== Mus musculus Rif1 (Telomere-associated protein RIF1) (entries 1 to 153 of 306) ==

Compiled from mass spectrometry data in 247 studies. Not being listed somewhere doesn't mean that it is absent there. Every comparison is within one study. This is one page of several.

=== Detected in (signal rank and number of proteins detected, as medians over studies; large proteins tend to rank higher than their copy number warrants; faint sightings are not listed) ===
  ML-1 cells: #140 of 7000 (1 study)
  B16-F10 cells: #320 of 7400 (1 study)
  gastruloids: #340 of 5000 (1 study)
  KP-1 cells: #330 of 3600 (1 study)
  Hepa 1-6 cells: #550 of 7800 (1 study)
  CGR8 cells: #540 of 6000 (1 study)
  lymph node T cells: #580 of 7000 (1 study)
  embryonic stem cells: #500 of 4900 (26 studies, middle half 320 to 970)
  embryo head: #680 of 7400 (1 study)
  osteoclasts: #480 of 3400 (1 study)
  Th2 cells: #810 of 7200 (2 studies, 570 to 1000)
  pluripotent stem cells: #810 of 7000 (1 study)
  embryo: #760 of 5700 (1 study)
  activated CD4+ T cells: #700 of 4600 (2 studies, 630 to 770)
  blood progenitor cells: #1000 of 8300 (1 study)
  KPK cells: #690 of 3700 (1 study)
  retinal progenitor cells: #830 of 4700 (1 study)
  cytotoxic T cells: #1100 of 6600 (5 studies, 810 to 1300)
  stomach: #1200 of 7100 (1 study)
  E0771 cells: #1100 of 6000 (1 study)
  spermatocytes: #1200 of 7000 (1 study)
  spermatogonia: #1100 of 5900 (2 studies, 1000 to 1300)
  small intestine: #1100 of 5200 (1 study)
  head: #1100 of 5800 (1 study)
  MIN6 cells: #1400 of 8300 (1 study)
  anterior presomitic mesoderm: #1400 of 7500 (1 study)
  B cells: #1400 of 6500 (3 studies, 390 to 2100)
  kidney tubules: #1400 of 6600 (1 study)
  colon epithelium (Mus musculus with Citrobacter rodentium): #1400 of 6300 (1 study)
  posterior presomitic mesoderm: #1600 of 7400 (1 study)
  Th17 cells: #1300 of 4600 (2 studies, 670 to 1900)
  blastocyst: #1300 of 4400 (3 studies, 1000 to 1800)
  MutuDC cells: #1600 of 6400 (1 study)
  round spermatids: #1600 of 6100 (2 studies, 810 to 2300)
  preCFU-E bone marrow progenitors: #1300 of 4400 (1 study)
  MH22a cells: #1600 of 6300 (1 study)
  somites: #1800 of 7500 (1 study)
  T cells: #1700 of 6100 (3 studies, 850 to 2000)
  B16 cells: #1700 of 5600 (1 study)
  Ba/F3 cells: #1600 of 4900 (3 studies, 1200 to 1600)
  large intestine: #1900 of 7300 (1 study)
  mini-oocytes: #1800 of 6000 (1 study)
  lung adenocarcinoma cells: #1800 of 5500 (1 study)
  preMegE bone marrow progenitors: #1600 of 4200 (1 study)
  bone marrow monocytes: #1600 of 4100 (1 study)
  bone marrow pro/pre-B cells: #1600 of 4200 (1 study)
  CD8+ T cells: #2100 of 6700 (11 studies, middle half 1200 to 3100)
  pre-B cells: #1400 of 3100 (1 study)
  activated splenocytes: #1900 of 5000 (1 study)
  activated B cells: #2300 of 7800 (2 studies, 1800 to 2900)
  colon epithelial cells: #2100 of 5800 (4 studies, 1200 to 3100)
  J774A.1 cells: #2100 of 5900 (1 study)
  CD4+ T cells: #2400 of 7100 (6 studies, 1100 to 3500)
  AML cells: #2100 of 5600 (1 study)
  bone marrow-derived macrophages: #2300 of 6400 (4 studies, 510 to 4100)
  cerebellum: #2300 of 6200 (2 studies, 2100 to 2400)
  8-cell embryo: #1800 of 3900 (2 studies, 1300 to 2300)
  lung tumor: #1900 of 4400 (1 study)
  T-cell blasts: #1900 of 4100 (1 study)
  testis: #2400 of 6600 (6 studies, 980 to 5300)
  LM3 cells: #2300 of 5800 (1 study)
  bone marrow: #2700 of 7600 (2 studies, 970 to 4300)
  lineage-negative bone marrow cells: #2000 of 4000 (1 study)
  induced regulatory T cells: #1900 of 3800 (1 study)
  Hoxb8 progenitor cells: #2200 of 4800 (1 study)
  NIH-3T3 cells: #2500 of 6200 (4 studies, 1600 to 3400)
  BMA3.1A7 cells: #2300 of 5500 (1 study)
  LLC cells: #2300 of 5500 (1 study)
  mIMCD-3 cells: #2300 of 5100 (2 studies, 1100 to 3400)
  spinal cord neural stem cells: #2400 of 5400 (1 study)
  cortical GFP-negative cells: #2100 of 3900 (2 studies, 1900 to 2200)
  BV-2 cells: #2600 of 6200 (3 studies, 1300 to 4500)
  fetal liver HSPCs: #2000 of 3800 (1 study)
  Pfa1 cells: #2100 of 4100 (1 study)
  IMG microglial cells: #3000 of 7700 (2 studies, 2100 to 3900)
  neuroblastoma tumor: #3100 of 8200 (2 studies)
  MEF cells: #2400 of 5100 (1 study)
  hepatoma cells: #3200 of 8600 (1 study)
  spleen: #2900 of 7000 (6 studies, 1100 to 4700)
  Y1 cells: #2000 of 3400 (1 study)
  CLU177 cells: #2300 of 4100 (1 study)
  embryonic fibroblasts: #2800 of 6400 (17 studies, middle half 2200 to 3800)
  thymus: #3100 of 7900 (2 studies, 2700 to 3600)
  ovary: #3200 of 7900 (1 study)
  fibroblasts: #2900 of 6400 (2 studies, 910 to 4900)
  N9 microglia: #2900 of 6300 (1 study)
  brain endothelial cells: #2800 of 5500 (1 study)
  Neuro-2a cells: #3200 of 7200 (2 studies, 2900 to 3500)
  neural stem cells: #2900 of 6000 (2 studies, 1100 to 4800)
  small intestine epithelium: #2600 of 4900 (1 study)
  RAW264.7 cells: #2900 of 5500 (2 studies, 2400 to 3300)
  Hoxb8-derived macrophages: #2600 of 4300 (1 study)
  immortalized macrophages: #2800 of 4900 (1 study)
  GT1-7 cells: #2600 of 4200 (1 study)
  bone marrow inflammatory monocytes: #3300 of 6700 (1 study)
  spleen B cells: #3100 of 5900 (2 studies, 2800 to 3500)
  muscle stem cells: #3400 of 6900 (1 study)
  naive CD4+ T cells: #2600 of 4200 (2 studies, 2400 to 2900)
  intestinal organoids: #3000 of 5300 (2 studies, 2300 to 3600)
  naive CD8+ T cells: #2800 of 4700 (2 studies, 2700 to 2900)
  neocortex: #3000 of 5100 (1 study)
  NSC-34 cells: #3400 of 6300 (1 study)
  bEnd.3 cells: #3200 of 5600 (1 study)
  immortalized bone marrow-derived macrophages: #3200 of 5700 (2 studies, 3100 to 3300)
  hematopoietic progenitor cells: #3500 of 6600 (1 study)
  pancreatic cancer cells: #3700 of 7100 (1 study)
  femur: #3500 of 6200 (1 study)
  gonadal adipose tissue: #3500 of 6400 (1 study)
  natural killer cells: #3100 of 4600 (1 study)
  pancreatic cancer organoids: #3300 of 5100 (1 study)
  retina: #3600 of 5900 (2 studies, 3100 to 4000)
  spinal cord stem cell cultures: #3300 of 4900 (1 study)
  cancer-associated fibroblasts: #3500 of 5500 (1 study)
  forearm bone: #3800 of 6400 (1 study)
  brain: #4400 of 8400 (4 studies, 160 to 6100)
  forebrain: #4200 of 7600 (1 study)
  intestinal epithelial cells: #4100 of 7300 (1 study)
  liver: #4100 of 7200 (4 studies, 2500 to 6200)
  pancreatic epithelial cells: #3600 of 5400 (1 study)
  microglia: #3900 of 6100 (4 studies, 1500 to 4400)
  astrocytes: #3900 of 6100 (1 study)
  glomeruli: #5000 of 9700 (1 study)
  γδT17 cells: #4000 of 6100 (1 study)
  C2C12 cells: #4400 of 7200 (1 study)
  kidney: #4300 of 6800 (3 studies, 3200 to 6000)
  mast cells: #4200 of 6600 (1 study)
  pelvis: #4100 of 6100 (1 study)
  spinal cord macrophages: #5400 of 8400 (1 study)
  hippocampus: #5500 of 8400 (1 study)
  intestine: #5400 of 8000 (1 study)

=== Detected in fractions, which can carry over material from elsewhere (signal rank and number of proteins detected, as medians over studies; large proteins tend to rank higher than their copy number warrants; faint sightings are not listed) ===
  embryonic stem cells, nuclear extract: #30 of 3200 (2 studies, 26 to 35)
  embryonic stem cells, nucleus: #63 of 4200 (3 studies, 28 to 360)
  early differentiated embryonic stem cells, chromatin: #88 of 4200 (1 study)
  embryonic stem cells, mitotic chromosomes: #90 of 3100 (1 study)
  embryonic stem cells, chromatin: #120 of 3400 (6 studies, 51 to 210)
  pluripotent stem cells, chromatin: #160 of 5600 (1 study)
  epiblast stem cells, chromatin: #160 of 4000 (1 study)
  brain endothelial cells, extracellular vesicles: #480 of 4900 (1 study)
  pachytene/diplotene/diakinesis spermatocytes, chromatin: #320 of 2000 (1 study)
  stem cells, chromatin: #470 of 4600 (1 study)
  embryonic stem cells, ribosome pellet: #220 of 730 (1 study)
  C2C12 cells, nucleus: #1000 of 5800 (1 study)
  embryonic stem cells, cytosol: #960 of 3300 (1 study)
  bone marrow, membranes: #2100 of 8900 (1 study)

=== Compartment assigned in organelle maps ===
  chromatin: kidney, E14TG2a cells
  nucleus, including nuclear pore complex: cortical neurons
  nuclear chromatin: E14TG2a cells

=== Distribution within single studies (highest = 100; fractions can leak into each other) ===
  blastocyst 100, morula 75, 8-cell embryo 59, 4-cell embryo 26, down to MII oocytes 8
  bone marrow 100, stomach 92, small intestine 88, spleen 84, down to subcutaneous white adipose tissue 21
  fractions of neural stem cells: nucleus 100, whole 6, cytosol 3

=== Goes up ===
  8-cell embryo vs 4-cell embryo — mouse oocytes and preimplantation embryos — 2.3× (n=3)
  LPS + IL-4 stimulation vs naive — primary B cells from mouse lymph nodes, activated in culture — 7.7× (n=3)
  TLR9 ligand added vs none, in wild-type B cells stimulated with anti-IgM and anti-CD40 — splenic CD23+ B cells from mice, purified and stimulated in vitro — 1.3× (n=4)